Title: Polar metabolites in non-diseased adult human left ventricular myocardium (HILIC, positive mode)

Left ventricular myocardium was taken from the anterior wall of donor hearts that had no heart disease but could not be used for transplantation. The tissue was collected during surgery, before death, and snap-frozen. Polar metabolites were extracted and measured with a targeted multiple-reaction-monitoring panel on hydrophilic interaction chromatography in positive ion mode.

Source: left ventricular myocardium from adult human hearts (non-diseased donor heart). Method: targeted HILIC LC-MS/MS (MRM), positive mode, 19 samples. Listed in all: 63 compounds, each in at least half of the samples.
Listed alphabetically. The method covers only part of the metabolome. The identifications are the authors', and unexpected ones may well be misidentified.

- 1-Methylhistamine
- 2-Methylbutyrylcarnitine
- 3-Methyl-2-oxovaleric acid
- 5-Aminolevulinic acid
- 5-Hydroxyindoleacetic acid
- Acetoacetic acid
- Acetylcholine
- Adenosine
- ADMA
- Alanine
- Aminoadipic acid
- Anserine
- Arginine
- Asparagine
- Aspartic acid
- beta-Alanine
- Betaine
- cAMP
- CAR 2:0
- CAR 4:0
- Carnitine
- Carnosine
- Choline
- Citrulline
- Creatine
- Cystamine
- Cysteamine
- Cytidine
- Cytosine
- Deoxyadenosine
- Deoxycytidine
- Dimethylguanidino valeric acid
- Glutamic acid
- Glutamine
- Glycine
- Histamine
- Histidine
- Homocysteine
- Homoserine
- Isoleucine
- Kynurenic acid
- Leucine
- Lysine
- Methionine
- N-Acetylglutamine
- NG-Monomethylarginine
- Ornithine
- Phenylalanine
- Proline
- Purine
- Pyridoxine
- Serine
- Serotonin
- Spermine
- Taurine
- Threonine
- Thyroxine
- trans-4-Hydroxyproline
- Trimethylamine N-oxide
- Tryptophan
- Tyrosine
- Uridine
- Valine

The panel spans amino acids and their derivatives, short-chain acylcarnitines with free carnitine, creatine, the histidine dipeptides carnosine and anserine, nucleosides, and amines such as choline, acetylcholine and serotonin. Myocardium contains blood, so circulating compounds such as thyroxine and trimethylamine N-oxide probably come partly from plasma.